**Rattus norvegicus C1s Complement C1s subcomponent**

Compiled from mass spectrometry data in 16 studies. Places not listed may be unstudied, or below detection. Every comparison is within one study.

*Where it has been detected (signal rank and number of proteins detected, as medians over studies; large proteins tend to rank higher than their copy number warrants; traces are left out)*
* blood plasma  #100 of 230 (3 studies, 85 to 140)
* cerebrospinal fluid  #250 of 730 (2 studies, 100 to 400)
* biotube graft  #440 of 1600 (1 study)
* bone marrow mesenchymal stromal cells  #1800 of 7300 (1 study)
* blood  #900 of 1400 (1 study)
* liver  #3300 of 5900 (2 studies, 3000 to 3600)
* right atrium  #3500 of 5700 (1 study)
* left atrium  #3500 of 5600 (1 study)
* heart  #3800 of 6500 (2 studies, 3600 to 4000)
* right ventricle  #3700 of 5300 (1 study)
* neurointermediate lobe of pituitary  #4500 of 6800 (1 study)

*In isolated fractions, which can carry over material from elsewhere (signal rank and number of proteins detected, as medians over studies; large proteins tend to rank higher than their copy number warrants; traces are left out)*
* neonatal ventricular myocytes, culture medium  #59 of 620 (1 study)
* C6 cells, culture medium  #64 of 630 (1 study)
* C6 cells, extracellular vesicles  #37 of 140 (1 study)

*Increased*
* hippocampus of young (1.5-month-old) male rats | NHE6 knockout vs wild type | 1.4x (n=7)
* hippocampus of 8.5-month-old male rats | NHE6 knockout vs wild type | 1.7x (n=7)
* lung tissue of rats | 3 h after oleic acid vs before treatment | 3x (n=3)
* lung tissue of rats | 6 h after oleic acid vs before treatment | 2.6x (n=3)